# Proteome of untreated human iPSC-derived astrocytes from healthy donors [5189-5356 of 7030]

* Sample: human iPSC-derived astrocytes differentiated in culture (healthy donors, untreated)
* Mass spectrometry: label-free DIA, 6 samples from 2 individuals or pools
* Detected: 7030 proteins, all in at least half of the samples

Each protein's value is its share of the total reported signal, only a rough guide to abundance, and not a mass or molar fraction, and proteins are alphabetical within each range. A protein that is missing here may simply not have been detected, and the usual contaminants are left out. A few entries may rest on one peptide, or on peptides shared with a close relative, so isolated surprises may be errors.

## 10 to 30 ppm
* ABCA3
* AHDC1
* AHR
* AK6
* APBA3
* APBB2
* APIP
* ASAP3
* ATG13
* ATPAF2
* ATXN3
* AUP1
* AXIN1/DST/MACF1
* BAZ1A
* BCL7C
* BOD1L1
* BRD2
* BRMS1L
* BTBD2/BTBD1
* BTN3A3
* C6orf47
* CADM4
* CASKIN2
* CASTOR1
* CCDC9B
* CCM2
* CDAN1
* CDC37L1
* CEP131
* CIAO2A
* CLSTN3
* COL7A1
* COX6A1
* CPNE2
* CSNK1G1
* CT45A10/CT45A8/CT45A9/…
* CXXC1
* DAB1
* DAP
* DCAF11
* DCAF5
* DCHS1
* DDR1
* DDX10
* DENND5B
* DHX33
* DMD/UTRN
* DPYSL5
* DUSP23
* ECD
* EIF1AD
* ERCC3
* EXTL3
* F13A1
* FAM177A1
* FAM83H
* FAM8A1
* FBXO38
* FCHO2
* FERMT1
* FHIP2B
* FMC1
* FNBP4
* FZD6
* GCAT
* GLE1
* GLRX5
* GNL3L
* GOLPH3L
* GTF2H1
* HDAC8
* HPSE
* ICMT
* IDS
* IFI35
* IPO8
* ITFG1
* KDELR3
* KDM4A
* KNOP1
* LAMC2
* LIN7A/LIN7C
* LMF1
* LPCAT4
* MALT1
* MBD1
* MCC
* METTL8
* MLPH
* MORC2
* MRPL30
* MRPS17
* MSANTD2
* MSH3
* MTARC1/MTARC2
* MTMR14
* NR2C2
* NSUN6
* ORC2
* OSBP2
* PBLD
* PCDH11X
* PCDH9
* PEX16
* PHAF1
* PHRF1
* PLS1
* POLD2
* PTGDS
* RALGAPB
* RASA3
* RBM42
* RDH13
* RFX1
* RHOB
* RIDA
* RING1/RNF2
* RIOK1
* RIOX1
* RNF114
* RNF149
* RNF32
* SBF2
* SCAP
* SEC14L1
* SH2D4A
* SIPA1L3
* SLC25A46
* SLC38A1
* SLC4A1AP
* SLC66A2
* SLIT2
* SLITRK5
* SLITRK6
* SMYD3
* SNCG
* SPG11
* SPPL2A
* SRGAP1
* STING1
* STK11IP
* STON1
* SYNE3
* TANC2
* TBPL1
* TERF2IP
* TMEM126B
* TMEM65
* TNFAIP3
* TPBG
* TRIM23
* TSPAN14
* TTI1
* TUBGCP6
* TWSG1
* TXLNG
* TXNRD3
* UBE2A
* UQCC2
* URB2
* UTP11
* VCAM1
* VMP1
* VPS26C
* ZDHHC3
* ZNF384
* ZNF618
* ZSWIM8